# Golgi resident protein GCP60 (Acbd3) in Rattus norvegicus

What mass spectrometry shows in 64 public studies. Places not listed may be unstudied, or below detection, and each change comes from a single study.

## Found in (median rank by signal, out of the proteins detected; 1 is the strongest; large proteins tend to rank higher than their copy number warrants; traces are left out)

  prostate: #630 of 3900 (1 study)
  INS-1 832/13 cells: #850 of 3200 (1 study)
  cultured neuronal cells: #1200 of 6300 (1 study)
  spermatocytes: #1000 of 4300 (1 study)
  bone marrow mesenchymal stromal cells: #1400 of 7300 (1 study)
  submandibular gland: #1200 of 4700 (1 study)
  astrocytes: #1100 of 3700 (1 study)
  glomerulus: #1400 of 6200 (1 study)
  spermatids: #1100 of 4200 (1 study)
  primitive heart tube: #1500 of 7100 (1 study)
  neurointermediate lobe of pituitary: #1600 of 7400 (2 studies, 1400 to 1700)
  RCS cells: #1100 of 3400 (1 study)
  PC12 cells: #1200 of 3600 (3 studies, 1200 to 1300)
  heart primordium: #1800 of 7200 (1 study)
  Sertoli cells: #1400 of 4400 (1 study)
  kidney tubules: #1700 of 5900 (1 study)
  cardiomyocytes: #1400 of 4000 (3 studies, 840 to 1700)
  cardiac fibroblasts: #1200 of 2800 (1 study)
  cardiomyocyte-neuron co-culture: #1100 of 2500 (1 study)
  INS-1 cells: #1600 of 5000 (1 study)
  nucleus accumbens: #1800 of 5900 (2 studies, 580 to 3000)
  NR8383 cells: #1800 of 6000 (1 study)
  left atrium: #1800 of 5600 (1 study)
  right atrium: #1800 of 5700 (1 study)
  C6 cells: #890 of 1300 (1 study)
  thymus: #1500 of 3800 (1 study)
  INS-1E cells: #2500 of 10000 (1 study)
  lateral septum: #1600 of 3800 (1 study)
  left ventricle: #2100 of 5400 (1 study)
  atrial cardiomyocytes: #1900 of 4400 (1 study)
  spleen: #1500 of 2600 (1 study)
  kidney: #2500 of 6200 (4 studies, 1500 to 3300)
  liver: #1900 of 3300 (8 studies, middle half 1700 to 2300)
  cortical neurons: #2300 of 4700 (1 study)
  medial prefrontal cortex: #2200 of 4500 (1 study)
  right ventricle: #2400 of 5300 (1 study)
  heart left ventricle: #2000 of 3600 (2 studies, 2000 to 2100)
  R28 cells: #2200 of 4200 (1 study)
  frontal cortex: #2400 of 4800 (1 study)
  heart: #2300 of 4500 (6 studies, 1400 to 4400)
  trigeminal ganglion: #2500 of 4800 (1 study)
  testis: #1900 of 2900 (3 studies, 1500 to 3300)
  brain: #2100 of 3200 (3 studies, 1700 to 4300)
  hippocampus: #2900 of 5600 (5 studies, 2400 to 4300)
  spinal cord: #2900 of 5500 (4 studies, 2100 to 4100)
  lung: #3200 of 5100 (3 studies, 1400 to 3400)
  medial amygdala: #3100 of 4500 (1 study)

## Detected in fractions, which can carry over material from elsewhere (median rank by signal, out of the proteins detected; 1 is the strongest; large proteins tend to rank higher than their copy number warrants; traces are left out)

  L6 myoblasts, membranes: #1000 of 6200 (1 study)
  INS-1E cells, membranes: #1700 of 9300 (1 study)
  liver, microsomes: #1400 of 5400 (1 study)
  INS-1E cells, nucleus: #2600 of 9300 (1 study)

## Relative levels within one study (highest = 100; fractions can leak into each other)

  fractions of INS-1E cells: membranes 100, whole 69, nucleus 60, cytoplasm 6

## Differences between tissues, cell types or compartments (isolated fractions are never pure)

  cytoplasm vs total lysate [Rattus norvegicus INS-1E cells]: 16x lower (n=3)
  right atrium vs right ventricle [heart tissue of rats]: 1.6x higher (n=3)